Title: Gid4 (Glucose-induced degradation protein 4 homolog) in Mus musculus [Q9CPY6]

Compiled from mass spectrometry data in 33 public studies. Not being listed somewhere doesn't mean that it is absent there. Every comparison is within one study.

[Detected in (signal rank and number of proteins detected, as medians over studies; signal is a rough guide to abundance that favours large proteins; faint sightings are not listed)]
• embryonic fibroblasts [rank 4400 of 8800 (1 study)]
• C2C12 cells [rank 4100 of 7200 (1 study)]
• ML-1 cells [rank 4100 of 7000 (1 study)]
• hematopoietic progenitor cells [rank 4100 of 6600 (1 study)]
• hippocampus [rank 4100 of 6600 (3 studies, 3700 to 4600)]
• B16-F10 cells [rank 4400 of 7400 (1 study)]
• MutuDC cells [rank 4300 of 6400 (1 study)]
• lymph node T cells [rank 4500 of 7000 (1 study)]
• bone marrow-derived macrophages [rank 4900 of 7800 (3 studies, 4300 to 5400)]
• astrocytes [rank 4300 of 6200 (1 study)]
• microglia [rank 4400 of 6300 (1 study)]
• hepatoma cells [rank 5100 of 8600 (1 study)]
• bone marrow inflammatory monocytes [rank 4500 of 6700 (1 study)]
• cerebral cortex [rank 4700 of 7100 (2 studies)]
• Th2 cells [rank 4800 of 7100 (1 study)]
• kidney [rank 4700 of 6800 (1 study)]
• CD8+ T cells [rank 5000 of 7300 (2 studies, 4500 to 5500)]
• IMG microglial cells [rank 5200 of 7700 (2 studies, 4800 to 5600)]
• testis [rank 5900 of 8600 (3 studies, 5600 to 6700)]
• glomeruli [rank 6800 of 9700 (1 study)]

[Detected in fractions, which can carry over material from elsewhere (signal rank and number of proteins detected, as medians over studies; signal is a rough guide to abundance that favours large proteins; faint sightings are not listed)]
• C2C12 cells, nucleus [rank 1400 of 5800 (1 study)]

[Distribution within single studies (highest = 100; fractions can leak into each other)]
• 4-cell embryo 100, late 1-cell embryo 98, late 2-cell embryo 77, MII oocytes 67, down to 8-cell embryo 13

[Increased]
• activated vs naive, in primary B cells from mouse lymph nodes: quantified only in Activated control (n=3)
• LPS and IL-4 (24 h) vs naive, in CD19+ B cells sorted from lymph nodes of adult C57BL/6 mice: 6.2× (n=3)
• anti-CD40 (40 h) vs naive, in B cells purified from lymph nodes of adult C57BL/6 mice: 3.3× (n=3)
• anti-CD40 + IL-4 (40 h) vs naive, in B cells purified from lymph nodes of adult C57BL/6 mice: 6.4× (n=3)
• anti-IgM (40 h) vs naive, in B cells purified from lymph nodes of adult C57BL/6 mice: 3.8× (n=3)
• anti-IgM + anti-CD40 (40 h) vs naive, in B cells purified from lymph nodes of adult C57BL/6 mice: 3.8× (n=3); this study has 2 more such comparisons
• CD3/CD28 stimulation for 48 h vs not stimulated, Foxk1 knockout, in CD8+ T cells from wild-type mice: 3.5× (n=4)
• 48 h of epiblast-like cell induction vs untreated, in mouse embryonic stem cells (E14TG2a) differentiated towards epiblast-like cells: 1.7× (n=4)
• hepatocyte Tsc1 knockout with RagA GTP vs wild type, in livers of adult female mice after 24 h fasting: 1.6× (n=4)
• 4F mini-oocytes (day 21) vs in vivo fully grown oocytes, in oocyte-like cells (mini-oocytes) induced in culture from mouse embryonic stem cells vs fully grown oocytes collected from ovaries of mice: 1.6× (n=3)

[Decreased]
• Myc knockout vs control, in splenic follicular B cells from mice, sorted and activated in culture with anti-IgM and IL-4 for 24 h: 1.8× (n=3)

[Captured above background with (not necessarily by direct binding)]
• APEX2-CDK3 proximity labeling vs control AAV, in biotin-phenol proximity-labeled streptavidin pull-downs from AAV-infected primary mouse cortical neurons: quantified only in APEX2-CDK3 (n=3)